Homo sapiens Sestrin-3 (SESN3)

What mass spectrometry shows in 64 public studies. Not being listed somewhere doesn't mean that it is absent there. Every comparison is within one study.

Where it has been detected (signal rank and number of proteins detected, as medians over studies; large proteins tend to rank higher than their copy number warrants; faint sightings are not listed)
• germinal vesicle oocytes — rank 1400 of 6000 (1 study)
• lens — rank 570 of 880 (2 studies, 510 to 620)
• 2-cell embryo — rank 1600 of 6100 (1 study)
• blastocyst — rank 2100 of 5800 (1 study)
• hCMEC/D3 cells — rank 1700 of 3200 (1 study)
• retinal pigment epithelium — rank 2500 of 7100 (1 study)
• sperm — rank 2500 of 6800 (2 studies)
• differentiated neural progenitor cells — rank 2600 of 5900 (1 study)
• D283 Med cells — rank 3400 of 9600 (1 study)
• iPSC-derived retinal pigment epithelium — rank 3300 of 7600 (1 study)
• VCaP cells — rank 3000 of 6300 (2 studies, 2500 to 3500)
• LGG275 astrocytoma cells — rank 2800 of 5300 (1 study)
• monocyte-derived mature dendritic cells (Homo sapiens with Human alphaherpesvirus 2) — rank 2500 of 3800 (1 study)
• embryoid bodies — rank 3600 of 7200 (1 study)
• monocyte-derived mature dendritic cells (Homo sapiens with Human alphaherpesvirus 1) — rank 2600 of 3900 (1 study)
• LNCaP AI cells — rank 3500 of 6700 (1 study)
• foreskin fibroblasts — rank 4500 of 8800 (1 study)
• skin tumor — rank 3900 of 6500 (1 study)
• anterior lens capsule — rank 3600 of 5500 (1 study)
• iPSC-derived astrocytes — rank 4300 of 6900 (3 studies, 3300 to 4700)
• glioblastoma cells — rank 4600 of 7200 (1 study)
• induced neurons — rank 5000 of 8100 (2 studies, 3400 to 6600)
• QBI-293 cells — rank 4600 of 7000 (1 study)
• NB1 cells — rank 4600 of 6700 (1 study)
• organotypic epidermis — rank 4600 of 6700 (1 study)
• lentoid bodies — rank 5300 of 8700 (1 study)
• embryonic stem cells — rank 5500 of 9200 (2 studies, 4600 to 6300)
• valve interstitial cells — rank 5000 of 7600 (1 study)
• head and neck squamous cell carcinoma tumor — rank 5500 of 9200 (1 study)
• melanoma cells — rank 5000 of 7400 (1 study)
• HEK293 cells — rank 5500 of 8900 (2 studies, 5500 to 5600)
• T-REx-293 cells — rank 5700 of 8900 (1 study)
• prostate cancer cells — rank 6300 of 9600 (1 study)

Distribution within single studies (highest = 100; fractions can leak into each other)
• HCC1569 cells 100, HCC1187 cells 82, HCC1954 cells 42, LCC2 cells 40, down to SK-BR-3 cells 29
• HCC2157 cells 100, HCC1599 cells 32, MDA-MB-453 cells 32, MDA-MB-468 cells 26, down to HCC1937 cells 24
• embryoid bodies 100, induced pluripotent stem cells 23, foreskin fibroblasts 23
• embryoid bodies 100, foreskin fibroblasts 47, embryonic stem cells 39
• NALM-16 cells 100, COG-LL-355h cells 82, Kasumi-10 cells 68, COG-LL-402h cells 65, down to KARPAS-45 cells 12

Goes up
• embryoid bodies vs iPSCs, in embryoid bodies differentiated from human hi12 iPSCs vs human hi12 induced pluripotent stem cells: 4.2× (n=3)
• embryoid body differentiation vs undifferentiated stem cells, in embryoid bodies differentiated from human HS980 embryonic stem cells vs human HS980 embryonic stem cells: 2.6× (n=3)
• polychromatophilic stage vs late basophilic stage, in FACS-sorted erythroid cells from in vitro differentiation of human CD34+ hematopoietic stem and progenitor cells: 2× (n=4)
• orthochromatic stage vs polychromatophilic stage, in FACS-sorted erythroid cells from in vitro differentiation of human CD34+ hematopoietic stem and progenitor cells: 2.4× (n=4)
• 5 µM FRB44 vs untreated, in patient-derived GNS166 glioma stem cells cultured as adherent neural stem cell cultures: 1.5× (n=4)
• chronic heat stress 39 °C for 1 day vs 37 °C, wild type, in human HEK293T cells: 3× (n=3)
• chronic heat stress 39 °C for 4 days vs 37 °C, wild type, in human HEK293T cells: 2.6× (n=3)
• chronic heat stress 39 °C for 4 days vs 37 °C, Hsp90α knockout, in human HEK293T cells: 2.2× (n=3)
• day 1 vs day 0 of neuronal differentiation, in H9 human embryonic stem cells differentiating into induced neurons by NGN2 induction: 2.8× (n=2)
• day 2 vs day 0 of neuronal differentiation, in H9 human embryonic stem cells differentiating into induced neurons by NGN2 induction: 4.2× (n=2)
• day 4 vs day 0 of neuronal differentiation, in H9 human embryonic stem cells differentiating into induced neurons by NGN2 induction: 6.4× (n=2)
• day 6 vs day 0 of neuronal differentiation, in H9 human embryonic stem cells differentiating into induced neurons by NGN2 induction: 5.6× (n=2); this study has 3 more such comparisons
• day 7 of neuronal induction vs undifferentiated iPSCs, in human iPSC-derived cells carrying doxycycline-inducible NGN2, cultured feeder-free: 1.5× (n=3)
• day 14 of neuronal induction vs undifferentiated iPSCs, in human iPSC-derived cells carrying doxycycline-inducible NGN2, cultured feeder-free: 1.5× (n=3)
• iPSC 201B7 vs parental dermal fibroblasts, in human induced pluripotent stem cells 201B7 vs human dermal fibroblasts HDF1388 in culture: 1.7× (n=3)
• day 17 of differentiation vs day 0, in human induced pluripotent stem cells differentiated into keratinocytes in culture: 2.9× (n=5)
• passage 0 vs day 17 of differentiation, in human induced pluripotent stem cells differentiated into keratinocytes in culture: 2× (n=5)
• day 3 of neuronal differentiation vs undifferentiated iPSCs, in human KOLF2.1J iPSCs differentiated into neurons in culture: 3.6× (n=5)
• ALKAL2 with lorlatinib vs ALKAL2 alone, 24 h, in human NB1 neuroblastoma cells: 2.3× (n=2)
• DOT1L inhibitor plus EZH2 inhibitor vs DMSO, in human OCI-Ly18 diffuse large B cell lymphoma cells: 1.7× (n=4)
• day 3 vs day 0 of neuronal induction, 2D culture, in human ReNcell neural stem cells differentiated into neurons: 2× (n=2)
• day 8 vs day 0 of neuronal induction, 2D culture, in human ReNcell neural stem cells differentiated into neurons: 2.1× (n=2)
• day 18 vs day 0 of neuronal induction, 2D culture, in human ReNcell neural stem cells differentiated into neurons: 2.2× (n=2)
• day 3 vs day 0 of neuronal induction, 3D culture, in human ReNcell neural stem cells differentiated into neurons: 2.1× (n=2); this study has 2 more such comparisons
• differentiation for 10 days vs undifferentiated, wild type, in human SH-SY5Y neuroblastoma cells: 3.2× (n=3)
• 2% DMSO vs N2B27 medium without DMSO, in human naive pluripotent stem cells differentiated in 2D culture toward trophectoderm: 1.5×

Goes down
• 6 Gy irradiation (48 h) vs untreated, in PBRM1 knockout cells, in human 1BR3-hTERT immortalized fibroblasts: 1.4× (n=2)
• nsp15 H235A EndoU mutant vs wild-type SARS-CoV-2 (72 h), in human stem cell-derived lung alveolar type II epithelial cells: 1.9× (n=3)
• EBV infection (2 days) vs uninfected, in primary B cells isolated from human peripheral blood and cultured: 7.6× (n=3)
• EBV infection (4 days) vs uninfected, in primary B cells isolated from human peripheral blood and cultured: 11× (n=3)
• EBV infection (7 days) vs uninfected, in primary B cells isolated from human peripheral blood and cultured: 12× (n=3)
• EBV infection (14 days) vs uninfected, in primary B cells isolated from human peripheral blood and cultured: 18× (n=3)
• EBV infection (28 days) vs uninfected, in primary B cells isolated from human peripheral blood and cultured: 27× (n=3)
• FLAG-UPF3A overexpression vs wild type, in human HEK293 cells: quantified only in wild type (n=4)
• hypoxia (1% O2, 1 week) vs normoxia (21% O2), in human HEK293 wild-type cells: quantified only in Normoxia (n=3)
• doxycycline-induced AFG3L2 E408Q vs uninduced (DMSO), in human HEK cells with inducible His-tagged AFG3L2: 1.8× (n=5)
• doxycycline-induced SPG7 E409Q vs uninduced (DMSO), in human HEK cells with inducible His-tagged SPG7: 6.2× (n=5)
• ATG12 knockout vs wild type, in day-12 induced neurons derived from human H9 embryonic stem cells: 1.3× (n=3)
• day 4 of differentiation vs day 0 iPSCs, in human Ff-I01 iPSCs differentiated into hepatocyte-like cells in 2D culture: 6.9× (n=2)
• day 7 of differentiation vs day 0 iPSCs, in human Ff-I01 iPSCs differentiated into hepatocyte-like cells in 2D culture: 3.4× (n=3)
• day 9 of differentiation vs day 0 iPSCs, in human Ff-I01 iPSCs differentiated into hepatocyte-like cells in 2D culture: 2× (n=3)
• day 17 of differentiation vs day 0 iPSCs, in human Ff-I01 iPSCs differentiated into hepatocyte-like cells in 2D culture: 3.3× (n=2)
• day 21 of differentiation vs day 0 iPSCs, in human Ff-I01 iPSCs differentiated into hepatocyte-like cells in 2D culture: 1.7× (n=3)
• compound T (48 h) vs DMSO, in human LNCaP cells: quantified only in LNCaP DMSO (n=3)
• large cell carcinoma vs adenocarcinoma, in early-stage non-small cell lung cancer tumours: 1.5× (n=22)
• ALKAL2 (24 h) vs untreated, in human NB1 neuroblastoma cells: 1.9× (n=2)
• 12 h after enzymatic dissociation vs undissociated monolayer, in human induced pluripotent stem cell-derived retinal pigment epithelium monolayers: 2.6× (n=3)
• 48 h after enzymatic dissociation vs undissociated monolayer, in human induced pluripotent stem cell-derived retinal pigment epithelium monolayers: 1.8× (n=3)
• 10 µM TBBPA vs DMSO (4 days), in in vitro differentiated human SGBS adipocytes: 1.7× (n=4)
• 10 µM TCBPA vs DMSO (4 days), in in vitro differentiated human SGBS adipocytes: 1.6× (n=4)
• 10 µM TCBPA vs DMSO (8 days), in in vitro differentiated human SGBS adipocytes: 2.3× (n=4)
• 40 nM bis-HTE-dd-cGAMP for 18 h vs untreated, in human THP-1 monocytic cells: 2.6× (n=4)
• temozolomide for 3 days vs untreated, in human U251 glioblastoma cells under continuous temozolomide treatment: 1.5× (n=5)
• temozolomide for 21 days vs untreated, in human U251 glioblastoma cells under continuous temozolomide treatment: 2.4× (n=5)
• 1 nM R1881 for 14 h vs DMSO, in human VCaP prostate cancer cells after 2 days in hormone-deprived medium: 2.6× (n=3)
• 1 nM R1881 for 28 h vs DMSO, in human VCaP prostate cancer cells after 2 days in hormone-deprived medium: 2.7× (n=3)

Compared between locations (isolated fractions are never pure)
• nucleus vs cytosol, resting cells, in Homo sapiens CD4+ T cells: 1.7× lower (n=3)
• membrane/organelle fraction vs cytosol, resting cells, in Homo sapiens CD4+ T cells: 1.9× lower (n=3)
• CD44-negative GLAST-negative oligodendrocyte-like cells vs CD44-positive GLAST-positive astrocyte-like cells, in sorted cells of the IDH1-mutant astrocytoma-derived line LGG275 after growth factor withdrawal: 1.7× lower (n=3)
• nucleus vs cytosol, in human neural stem cells: 1.6× lower (n=4)

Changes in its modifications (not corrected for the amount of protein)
• S7 phosphorylation (P58005): 10% serum (10 min) vs untreated, in human cardiac myocytes (HCM) in culture: 21× lower (n=4)